Tc00.1047053509013.10, Calpain-like cysteine peptidase, putative in Trypanosoma cruzi

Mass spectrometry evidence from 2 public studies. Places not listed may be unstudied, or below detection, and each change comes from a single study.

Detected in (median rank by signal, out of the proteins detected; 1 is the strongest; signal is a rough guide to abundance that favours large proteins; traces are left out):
* epimastigotes; no. 1200 of 7500 (1 study)
* cultured cells; no. 1100 of 1900 (1 study)
* trypomastigotes; no. 2200 of 3400 (1 study)